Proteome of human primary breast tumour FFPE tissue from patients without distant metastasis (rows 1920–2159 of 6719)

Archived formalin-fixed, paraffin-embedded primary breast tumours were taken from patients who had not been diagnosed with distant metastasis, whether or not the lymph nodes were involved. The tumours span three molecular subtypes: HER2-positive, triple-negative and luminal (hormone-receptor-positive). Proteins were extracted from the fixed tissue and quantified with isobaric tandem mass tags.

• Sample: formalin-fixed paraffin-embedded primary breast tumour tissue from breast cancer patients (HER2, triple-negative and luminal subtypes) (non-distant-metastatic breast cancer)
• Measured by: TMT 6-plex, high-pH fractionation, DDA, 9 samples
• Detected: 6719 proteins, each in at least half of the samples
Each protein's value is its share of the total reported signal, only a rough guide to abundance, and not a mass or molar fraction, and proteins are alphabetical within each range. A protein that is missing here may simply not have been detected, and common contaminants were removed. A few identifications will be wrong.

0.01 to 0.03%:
{"gene": "ABHD10", "accession": "Q9NUJ1", "protein name": "Palmitoyl-protein thioesterase ABHD10, mitochondrial"}
{"gene": "ACADS", "accession": "P16219", "protein name": "Short-chain specific acyl-CoA dehydrogenase, mitochondrial"}
{"gene": "ACP1", "accession": "P24666", "protein name": "Low molecular weight phosphotyrosine protein phosphatase"}
{"gene": "ACSF3", "accession": "Q4G176", "protein name": "Malonate--CoA ligase ACSF3, mitochondrial"}
{"gene": "ADD3", "accession": "Q9UEY8", "protein name": "Gamma-adducin"}
{"gene": "ALCAM", "accession": "Q13740", "protein name": "CD166 antigen"}
{"gene": "APOBR", "accession": "Q0VD83", "protein name": "Apolipoprotein B receptor"}
{"gene": "ARHGAP17", "accession": "Q68EM7", "protein name": "Rho GTPase-activating protein 17"}
{"gene": "ARL2", "accession": "P36404", "protein name": "ADP-ribosylation factor-like protein 2"}
{"gene": "ARMT1", "accession": "Q9H993", "protein name": "Damage-control phosphatase ARMT1"}
{"gene": "ASMTL", "accession": "O95671", "protein name": "Probable bifunctional dTTP/UTP pyrophosphatase/methyltransferase protein"}
{"gene": "ATP6AP1", "accession": "Q15904", "protein name": "V-type proton ATPase subunit S1"}
{"gene": "ATP6V1H", "accession": "Q9UI12", "protein name": "V-type proton ATPase subunit H"}
{"gene": "BCS1L", "accession": "Q9Y276", "protein name": "Mitochondrial chaperone BCS1"}
{"gene": "BIRC6", "accession": "Q9NR09", "protein name": "Dual E2 ubiquitin-conjugating enzyme/E3 ubiquitin-protein ligase BIRC6"}
{"gene": "BYSL", "accession": "Q13895", "protein name": "Bystin"}
{"gene": "C5", "accession": "P01031", "protein name": "Complement C5"}
{"gene": "CACYBP", "accession": "Q9HB71", "protein name": "Calcyclin-binding protein"}
{"gene": "CARHSP1", "accession": "Q9Y2V2", "protein name": "Calcium-regulated heat-stable protein 1"}
{"gene": "CARM1", "accession": "Q86X55", "protein name": "Histone-arginine methyltransferase CARM1"}
{"gene": "CAV1", "accession": "Q03135", "protein name": "Caveolin-1"}
{"gene": "CBR3", "accession": "O75828", "protein name": "Carbonyl reductase [NADPH] 3"}
{"gene": "CD163", "accession": "Q86VB7", "protein name": "Scavenger receptor cysteine-rich type 1 protein M130"}
{"gene": "CEACAM6", "accession": "P40199", "protein name": "Cell adhesion molecule CEACAM6"}
{"gene": "CHDH", "accession": "Q8NE62", "protein name": "Choline dehydrogenase, mitochondrial"}
{"gene": "CHERP", "accession": "J3QK89", "protein name": "Calcium homeostasis endoplasmic reticulum protein"}
{"gene": "CKB", "accession": "P12277", "protein name": "Creatine kinase B-type"}
{"gene": "CLIP1", "accession": "P30622", "protein name": "CAP-Gly domain-containing linker protein 1"}
{"gene": "CLPTM1", "accession": "O96005", "protein name": "Putative lipid scramblase CLPTM1"}
{"gene": "COG1", "accession": "Q8WTW3", "protein name": "Conserved oligomeric Golgi complex subunit 1"}
{"gene": "COPS7A", "accession": "Q9UBW8", "protein name": "COP9 signalosome complex subunit 7a"}
{"gene": "CPPED1", "accession": "Q9BRF8", "protein name": "Serine/threonine-protein phosphatase CPPED1"}
{"gene": "CST3", "accession": "P01034", "protein name": "Cystatin-C"}
{"gene": "CSTF3", "accession": "Q12996", "protein name": "Cleavage stimulation factor subunit 3"}
{"gene": "CTHRC1", "accession": "Q96CG8", "protein name": "Collagen triple helix repeat-containing protein 1"}
{"gene": "CYBC1", "accession": "Q9BQA9", "protein name": "Cytochrome b-245 chaperone 1"}
{"gene": "CYP27A1", "accession": "Q02318", "protein name": "Sterol 26-hydroxylase, mitochondrial"}
{"gene": "DAD1", "accession": "P61803", "protein name": "Dolichyl-diphosphooligosaccharide--protein glycosyltransferase subunit DAD1"}
{"gene": "DCLK1", "accession": "O15075", "protein name": "Serine/threonine-protein kinase DCLK1"}
{"gene": "DHRS7B", "accession": "Q6IAN0", "protein name": "Dehydrogenase/reductase SDR family member 7B"}
{"gene": "DNAAF5", "accession": "Q86Y56", "protein name": "Dynein axonemal assembly factor 5"}
{"gene": "DNAJA2", "accession": "O60884", "protein name": "DnaJ homolog subfamily A member 2"}
{"gene": "DRG2", "accession": "P55039", "protein name": "Developmentally-regulated GTP-binding protein 2"}
{"gene": "DUSP3", "accession": "P51452", "protein name": "Dual specificity protein phosphatase 3"}
{"gene": "DUT", "accession": "P33316", "protein name": "Deoxyuridine 5'-triphosphate nucleotidohydrolase, mitochondrial"}
{"gene": "DYNC1LI1", "accession": "Q9Y6G9", "protein name": "Cytoplasmic dynein 1 light intermediate chain 1"}
{"gene": "EPB41L3", "accession": "Q9Y2J2", "protein name": "Band 4.1-like protein 3"}
{"gene": "EPS15L1", "accession": "Q9UBC2", "protein name": "Epidermal growth factor receptor substrate 15-like 1"}
{"gene": "ERLIN2", "accession": "O94905", "protein name": "Erlin-2"}
{"gene": "ETFDH", "accession": "Q16134", "protein name": "Electron transfer flavoprotein-ubiquinone oxidoreductase, mitochondrial"}
{"gene": "EXOC8", "accession": "Q8IYI6", "protein name": "Exocyst complex component 8"}
{"gene": "FBLN5", "accession": "G3XA98", "protein name": "Fibulin 5, isoform CRA_a"}
{"gene": "FECH", "accession": "P22830", "protein name": "Ferrochelatase, mitochondrial"}
{"gene": "FMOD", "accession": "Q06828", "protein name": "Fibromodulin"}
{"gene": "GAR1", "accession": "Q9NY12", "protein name": "H/ACA ribonucleoprotein complex subunit 1"}
{"gene": "GBA1", "accession": "P04062", "protein name": "Lysosomal acid glucosylceramidase"}
{"gene": "GGH", "accession": "Q92820", "protein name": "Gamma-glutamyl hydrolase"}
{"gene": "GLA", "accession": "P06280", "protein name": "Alpha-galactosidase A"}
{"gene": "GLIPR2", "accession": "Q9H4G4", "protein name": "Golgi-associated plant pathogenesis-related protein 1"}
{"gene": "GTPBP1", "accession": "O00178", "protein name": "GTP-binding protein 1"}
{"gene": "H2AX", "accession": "P16104", "protein name": "Histone H2AX"}
{"gene": "HDAC1", "accession": "Q13547", "protein name": "Histone deacetylase 1"}
{"gene": "HK2", "accession": "P52789", "protein name": "Hexokinase-2"}
{"gene": "IAH1", "accession": "Q2TAA2", "protein name": "Isoamyl acetate-hydrolyzing esterase 1 homolog"}
{"gene": "IFI16", "accession": "Q16666", "protein name": "Gamma-interferon-inducible protein 16"}
{"gene": "IGKV4-1", "accession": "P06312", "protein name": "Immunoglobulin kappa variable 4-1"}
{"gene": "ILVBL", "accession": "A1L0T0", "protein name": "2-hydroxyacyl-CoA lyase 2"}
{"gene": "KCNAB2", "accession": "Q13303", "protein name": "Voltage-gated potassium channel subunit beta-2"}
{"gene": "KIF2A", "accession": "O00139", "protein name": "Kinesin-like protein KIF2A"}
{"gene": "KPNA3", "accession": "O00505", "protein name": "Importin subunit alpha-4"}
{"gene": "LARS2", "accession": "Q15031", "protein name": "Leucine--tRNA ligase, mitochondrial"}
{"gene": "LTBP2", "accession": "Q14767", "protein name": "Latent-transforming growth factor beta-binding protein 2"}
{"gene": "LYPLAL1", "accession": "Q5VWZ2", "protein name": "Lysophospholipase-like protein 1"}
{"gene": "MANBA", "accession": "O00462", "protein name": "Beta-mannosidase"}
{"gene": "MANF", "accession": "P55145", "protein name": "Mesencephalic astrocyte-derived neurotrophic factor"}
{"gene": "MAP2K6", "accession": "P52564", "protein name": "Dual specificity mitogen-activated protein kinase kinase 6"}
{"gene": "MAPK14", "accession": "Q16539", "protein name": "Mitogen-activated protein kinase 14"}
{"gene": "MCU", "accession": "Q8NE86", "protein name": "Calcium uniporter protein, mitochondrial"}
{"gene": "MRE11", "accession": "P49959", "protein name": "Double-strand break repair protein MRE11"}
{"gene": "MRPL13", "accession": "Q9BYD1", "protein name": "Large ribosomal subunit protein uL13m"}
{"gene": "MRPL15", "accession": "Q9P015", "protein name": "Large ribosomal subunit protein uL15m"}
{"gene": "MRPL19", "accession": "P49406", "protein name": "Large ribosomal subunit protein bL19m"}
{"gene": "MRPL24", "accession": "Q96A35", "protein name": "Large ribosomal subunit protein uL24m"}
{"gene": "MRPL44", "accession": "Q9H9J2", "protein name": "Large ribosomal subunit protein mL44"}
{"gene": "MRPS23", "accession": "Q9Y3D9", "protein name": "Small ribosomal subunit protein mS23"}
{"gene": "MRPS26", "accession": "Q9BYN8", "protein name": "Small ribosomal subunit protein mS26"}
{"gene": "MRPS27", "accession": "Q92552", "protein name": "Small ribosomal subunit protein mS27"}
{"gene": "MRPS9", "accession": "P82933", "protein name": "Small ribosomal subunit protein uS9m"}
{"gene": "MYG1", "accession": "Q9HB07", "protein name": "MYG1 exonuclease"}
{"gene": "MYO1G", "accession": "B0I1T2", "protein name": "Unconventional myosin-Ig"}
{"gene": "NDUFB10", "accession": "O96000", "protein name": "NADH dehydrogenase [ubiquinone] 1 beta subcomplex subunit 10"}
{"gene": "NEK9", "accession": "Q8TD19", "protein name": "Serine/threonine-protein kinase Nek9"}
{"gene": "NFS1", "accession": "Q9Y697", "protein name": "Cysteine desulfurase"}
{"gene": "NLN", "accession": "Q9BYT8", "protein name": "Neurolysin, mitochondrial"}
{"gene": "NPTN", "accession": "Q9Y639", "protein name": "Neuroplastin"}
{"gene": "NRD1", "accession": "B1AKJ5", "protein name": "Nardilysin"}
{"gene": "NUP107", "accession": "P57740", "protein name": "Nuclear pore complex protein Nup107"}
{"gene": "NUP54", "accession": "Q7Z3B4", "protein name": "Nucleoporin p54"}
{"gene": "NXF1", "accession": "Q9UBU9", "protein name": "Nuclear RNA export factor 1"}
{"gene": "OXA1L", "accession": "J3KNA0", "protein name": "Mitochondrial inner membrane protein OXA1L"}
{"gene": "PDCD10", "accession": "Q9BUL8", "protein name": "Programmed cell death protein 10"}
{"gene": "PDS5A", "accession": "Q29RF7", "protein name": "Sister chromatid cohesion protein PDS5 homolog A"}
{"gene": "PFDN6", "accession": "O15212", "protein name": "Prefoldin subunit 6"}
{"gene": "PFKFB2", "accession": "O60825", "protein name": "6-phosphofructo-2-kinase/fructose-2,6-bisphosphatase 2"}
{"gene": "PHKB", "accession": "Q93100", "protein name": "Phosphorylase b kinase regulatory subunit beta"}
{"gene": "PKN1", "accession": "Q16512", "protein name": "Serine/threonine-protein kinase N1"}
{"gene": "PLCB3", "accession": "Q01970", "protein name": "1-phosphatidylinositol 4,5-bisphosphate phosphodiesterase beta-3"}
{"gene": "PNPO", "accession": "Q9NVS9", "protein name": "Pyridoxine-5'-phosphate oxidase"}
{"gene": "POLR2B", "accession": "P30876", "protein name": "DNA-directed RNA polymerase II subunit RPB2"}
{"gene": "PPME1", "accession": "Q9Y570", "protein name": "Protein phosphatase methylesterase 1"}
{"gene": "PPP1R18", "accession": "Q6NYC8", "protein name": "Phostensin"}
{"gene": "PPP2R2A", "accession": "P63151", "protein name": "Serine/threonine-protein phosphatase 2A 55 kDa regulatory subunit B alpha isoform"}
{"gene": "PRKAG1", "accession": "P54619", "protein name": "5'-AMP-activated protein kinase subunit gamma-1"}
{"gene": "PRKCD", "accession": "Q05655", "protein name": "Protein kinase C delta type"}
{"gene": "PRRC2A", "accession": "P48634", "protein name": "Protein PRRC2A"}
{"gene": "PSMD4", "accession": "P55036", "protein name": "26S proteasome non-ATPase regulatory subunit 4"}
{"gene": "PSMD7", "accession": "P51665", "protein name": "26S proteasome non-ATPase regulatory subunit 7"}
{"gene": "PTGIS", "accession": "Q16647", "protein name": "Prostacyclin synthase"}
{"gene": "PTGR1", "accession": "Q14914", "protein name": "Prostaglandin reductase 1"}
{"gene": "PUM1", "accession": "Q5T1Z8", "protein name": "Pumilio homolog 1"}
{"gene": "QKI", "accession": "Q96PU8", "protein name": "KH domain-containing RNA-binding protein QKI"}
{"gene": "RABEP2", "accession": "Q9H5N1", "protein name": "Rab GTPase-binding effector protein 2"}
{"gene": "RABL6", "accession": "Q3YEC7", "protein name": "Rab-like protein 6"}
{"gene": "RAD23A", "accession": "P54725", "protein name": "UV excision repair protein RAD23 homolog A"}
{"gene": "RIC8A", "accession": "Q9NPQ8", "protein name": "Chaperone Ric-8A"}
{"gene": "RMDN3", "accession": "Q96TC7", "protein name": "Regulator of microtubule dynamics protein 3"}
{"gene": "RPLP1", "accession": "P05386", "protein name": "Large ribosomal subunit protein P1"}
{"gene": "SCAMP2", "accession": "O15127", "protein name": "Secretory carrier-associated membrane protein 2"}
{"gene": "SH3GLB2", "accession": "B7ZC38", "protein name": "Endophilin-B2"}
{"gene": "SMARCD2", "accession": "Q92925", "protein name": "SWI/SNF-related matrix-associated actin-dependent regulator of chromatin subfamily D member 2"}
{"gene": "SMARCE1", "accession": "Q969G3", "protein name": "SWI/SNF-related matrix-associated actin-dependent regulator of chromatin subfamily E member 1"}
{"gene": "SMC1A", "accession": "Q14683", "protein name": "Structural maintenance of chromosomes protein 1A"}
{"gene": "SNAP29", "accession": "O95721", "protein name": "Synaptosomal-associated protein 29"}
{"gene": "SNX5", "accession": "Q9Y5X3", "protein name": "Sorting nexin-5"}
{"gene": "SPAG9", "accession": "O60271", "protein name": "C-Jun-amino-terminal kinase-interacting protein 4"}
{"gene": "SPCS3", "accession": "P61009", "protein name": "Signal peptidase complex subunit 3"}
{"gene": "SRRM1", "accession": "A9Z1X7", "protein name": "Serine/arginine repetitive matrix protein 1"}
{"gene": "SRSF11", "accession": "Q05519", "protein name": "Serine/arginine-rich splicing factor 11"}
{"gene": "SUGP2", "accession": "M0R2Z9", "protein name": "SURP and G-patch domain-containing protein 2"}
{"gene": "SVIL", "accession": "O95425", "protein name": "Supervillin"}
{"gene": "TIMM50", "accession": "Q3ZCQ8", "protein name": "Mitochondrial import inner membrane translocase subunit TIM50"}
{"gene": "TIPRL", "accession": "O75663", "protein name": "TIP41-like protein"}
{"gene": "TM9SF3", "accession": "Q9HD45", "protein name": "Transmembrane 9 superfamily member 3"}
{"gene": "TMED9", "accession": "Q9BVK6", "protein name": "Transmembrane emp24 domain-containing protein 9"}
{"gene": "TP53I3", "accession": "Q53FA7", "protein name": "Quinone oxidoreductase PIG3"}
{"gene": "TRA2A", "accession": "Q13595", "protein name": "Transformer-2 protein homolog alpha"}
{"gene": "TRAPPC8", "accession": "Q9Y2L5", "protein name": "Trafficking protein particle complex subunit 8"}
{"gene": "TRMT10C", "accession": "Q7L0Y3", "protein name": "tRNA methyltransferase 10 homolog C"}
{"gene": "TSC22D4", "accession": "Q9Y3Q8", "protein name": "TSC22 domain family protein 4"}
{"gene": "TSPO", "accession": "P30536", "protein name": "Translocator protein"}
{"gene": "TXNDC17", "accession": "Q9BRA2", "protein name": "Thioredoxin domain-containing protein 17"}
{"gene": "U2AF1", "accession": "Q01081", "protein name": "Splicing factor U2AF 35 kDa subunit"}
{"gene": "VAMP3", "accession": "Q15836", "protein name": "Vesicle-associated membrane protein 3"}
{"gene": "WAS", "accession": "P42768", "protein name": "Actin nucleation-promoting factor WAS"}
{"gene": "WASH2P", "accession": "Q6VEQ5", "protein name": "WAS protein family homolog 2"}
{"gene": "WDR18", "accession": "Q9BV38", "protein name": "WD repeat-containing protein 18"}
{"gene": "WNK1", "accession": "Q9H4A3", "protein name": "Serine/threonine-protein kinase WNK1"}
{"gene": "ZC3H18", "accession": "E7ERS3", "protein name": "Zinc finger CCCH domain-containing protein 18"}
{"gene": "ZC3HAV1", "accession": "Q7Z2W4", "protein name": "Zinc finger CCCH-type antiviral protein 1"}

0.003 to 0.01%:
{"symbol": "ACAN", "accession": "P16112", "description": "Aggrecan core protein"}
{"symbol": "AP1M1", "accession": "Q9BXS5", "description": "AP-1 complex subunit mu-1"}
{"symbol": "ARAF", "accession": "Q96II5", "description": "ARAF protein"}
{"symbol": "ARSA", "accession": "P15289", "description": "Arylsulfatase A"}
{"symbol": "ATP6V1D", "accession": "Q9Y5K8", "description": "V-type proton ATPase subunit D"}
{"symbol": "BDH1", "accession": "Q02338", "description": "D-beta-hydroxybutyrate dehydrogenase, mitochondrial"}
{"symbol": "CAPZA2", "accession": "P47755", "description": "F-actin-capping protein subunit alpha-2"}
{"symbol": "CBFB", "accession": "Q13951", "description": "Core-binding factor subunit beta"}
{"symbol": "CHMP2A", "accession": "O43633", "description": "Charged multivesicular body protein 2a"}
{"symbol": "COG2", "accession": "Q14746", "description": "Conserved oligomeric Golgi complex subunit 2"}
{"symbol": "CTBP1", "accession": "Q13363", "description": "C-terminal-binding protein 1"}
{"symbol": "DDAH1", "accession": "O94760", "description": "N(G),N(G)-dimethylarginine dimethylaminohydrolase 1"}
{"symbol": "DNAJC9", "accession": "Q8WXX5", "description": "DnaJ homolog subfamily C member 9"}
{"symbol": "DOCK7", "accession": "Q96N67", "description": "Dedicator of cytokinesis protein 7"}
{"symbol": "ECHDC1", "accession": "Q9NTX5", "description": "Ethylmalonyl-CoA decarboxylase"}
{"symbol": "EIF2B2", "accession": "P49770", "description": "Translation initiation factor eIF2B subunit beta"}
{"symbol": "ENSA", "accession": "Q5T5H1", "description": "Alpha-endosulfine"}
{"symbol": "EPS15", "accession": "P42566", "description": "Epidermal growth factor receptor substrate 15"}
{"symbol": "ERAP2", "accession": "Q6P179", "description": "Endoplasmic reticulum aminopeptidase 2"}
{"symbol": "EXOC2", "accession": "Q96KP1", "description": "Exocyst complex component 2"}
{"symbol": "F5H5P2", "accession": "F5H5P2", "description": "2-oxoisovalerate dehydrogenase subunit alpha"}
{"symbol": "FAF1", "accession": "Q9UNN5", "description": "FAS-associated factor 1"}
{"symbol": "FCGBP", "accession": "A0A087WXI2", "description": "IgGFc-binding protein"}
{"symbol": "FOXK1", "accession": "P85037", "description": "Forkhead box protein K1"}
{"symbol": "FRYL", "accession": "O94915", "description": "Protein furry homolog-like"}
{"symbol": "GM2A", "accession": "P17900", "description": "Ganglioside GM2 activator"}
{"symbol": "GPS1", "accession": "A8K070", "description": "COP9 signalosome complex subunit 1"}
{"symbol": "GRPEL1", "accession": "Q9HAV7", "description": "GrpE protein homolog 1, mitochondrial"}
{"symbol": "HBS1L", "accession": "Q9Y450", "description": "HBS1-like protein"}
{"symbol": "HPCAL1", "accession": "P37235", "description": "Hippocalcin-like protein 1"}
{"symbol": "IGHA2", "accession": "P01877", "description": "Immunoglobulin heavy constant alpha 2"}
{"symbol": "IGLV3-21", "accession": "P80748", "description": "Immunoglobulin lambda variable 3-21"}
{"symbol": "ITGB5", "accession": "P18084", "description": "Integrin beta-5"}
{"symbol": "LAMP2", "accession": "P13473", "description": "Lysosome-associated membrane glycoprotein 2"}
{"symbol": "LSR", "accession": "Q86X29", "description": "Lipolysis-stimulated lipoprotein receptor"}
{"symbol": "MAP7", "accession": "Q14244", "description": "Ensconsin"}
{"symbol": "MAVS", "accession": "Q7Z434", "description": "Mitochondrial antiviral-signaling protein"}
{"symbol": "MRPS22", "accession": "P82650", "description": "Small ribosomal subunit protein mS22"}
{"symbol": "MYL9", "accession": "P24844", "description": "Myosin regulatory light polypeptide 9"}
{"symbol": "NAT1", "accession": "F5H5R8", "description": "Arylamine N-acetyltransferase 1"}
{"symbol": "NAT10", "accession": "Q9H0A0", "description": "RNA cytidine acetyltransferase"}
{"symbol": "NCBP1", "accession": "Q09161", "description": "Nuclear cap-binding protein subunit 1"}
{"symbol": "NDUFA2", "accession": "O43678", "description": "NADH dehydrogenase [ubiquinone] 1 alpha subcomplex subunit 2"}
{"symbol": "NDUFA7", "accession": "O95182", "description": "NADH dehydrogenase [ubiquinone] 1 alpha subcomplex subunit 7"}
{"symbol": "NENF", "accession": "Q9UMX5", "description": "Neudesin"}
{"symbol": "NPLOC4", "accession": "Q8TAT6", "description": "Nuclear protein localization protein 4 homolog"}
{"symbol": "NTPCR", "accession": "Q5TDF0", "description": "Cancer-related nucleoside-triphosphatase"}
{"symbol": "NUCB2", "accession": "A0A087WSV8", "description": "Nucleobindin 2, isoform CRA_b"}
{"symbol": "NUDCD1", "accession": "Q96RS6", "description": "NudC domain-containing protein 1"}
{"symbol": "NUP133", "accession": "Q8WUM0", "description": "Nuclear pore complex protein Nup133"}
{"symbol": "NUP160", "accession": "Q12769", "description": "Nuclear pore complex protein Nup160"}
{"symbol": "OGT", "accession": "O15294", "description": "UDP-N-acetylglucosamine--peptide N-acetylglucosaminyltransferase 110 kDa subunit"}
{"symbol": "P4HA2", "accession": "O15460", "description": "Prolyl 4-hydroxylase subunit alpha-2"}
{"symbol": "PARP10", "accession": "E9PNI7", "description": "Poly [ADP-ribose] polymerase"}
{"symbol": "PARP4", "accession": "Q9UKK3", "description": "Protein mono-ADP-ribosyltransferase PARP4"}
{"symbol": "PDPR", "accession": "Q8NCN5", "description": "Pyruvate dehydrogenase phosphatase regulatory subunit, mitochondrial"}
{"symbol": "POLDIP2", "accession": "Q9Y2S7", "description": "Polymerase delta-interacting protein 2"}
{"symbol": "PPP6R3", "accession": "Q5H9R7", "description": "Serine/threonine-protein phosphatase 6 regulatory subunit 3"}
{"symbol": "PRPF4", "accession": "O43172", "description": "U4/U6 small nuclear ribonucleoprotein Prp4"}
{"symbol": "PSMF1", "accession": "Q92530", "description": "Proteasome inhibitor PI31 subunit"}
{"symbol": "PTCD3", "accession": "Q96EY7", "description": "Small ribosomal subunit protein mS39"}
{"symbol": "QPRT", "accession": "Q15274", "description": "Nicotinate-nucleotide pyrophosphorylase [carboxylating]"}
{"symbol": "RHOT2", "accession": "Q8IXI1", "description": "Mitochondrial Rho GTPase 2"}
{"symbol": "RSL1D1", "accession": "O76021", "description": "Ribosomal L1 domain-containing protein 1"}
{"symbol": "SCIN", "accession": "Q9Y6U3", "description": "Scinderin"}
{"symbol": "SEC11C", "accession": "Q9BY50", "description": "Signal peptidase complex catalytic subunit SEC11C"}
{"symbol": "SERPINA4", "accession": "P29622", "description": "Kallistatin"}
{"symbol": "SLFN5", "accession": "Q08AF3", "description": "Schlafen family member 5"}
{"symbol": "SMU1", "accession": "Q2TAY7", "description": "WD40 repeat-containing protein SMU1"}
{"symbol": "SRM", "accession": "P19623", "description": "Spermidine synthase"}
{"symbol": "SUMO2", "accession": "P61956", "description": "Small ubiquitin-related modifier 2"}
{"symbol": "TACC2", "accession": "E9PBC6", "description": "Transforming acidic coiled-coil-containing protein 2"}
{"symbol": "TARS2", "accession": "Q9BW92", "description": "Threonine--tRNA ligase, mitochondrial"}
{"symbol": "TMEM119", "accession": "Q4V9L6", "description": "Transmembrane protein 119"}
{"symbol": "TOMM22", "accession": "Q9NS69", "description": "Mitochondrial import receptor subunit TOM22 homolog"}
{"symbol": "TSFM", "accession": "P43897", "description": "Elongation factor Ts, mitochondrial"}
{"symbol": "UCHL3", "accession": "P15374", "description": "Ubiquitin carboxyl-terminal hydrolase isozyme L3"}
{"symbol": "WASL", "accession": "O00401", "description": "Actin nucleation-promoting factor WASL"}
{"symbol": "WDR37", "accession": "Q9Y2I8", "description": "WD repeat-containing protein 37"}
{"symbol": "WIPF1", "accession": "O43516", "description": "WAS/WASL-interacting protein family member 1"}
{"symbol": "ZMPSTE24", "accession": "O75844", "description": "CAAX prenyl protease 1 homolog"}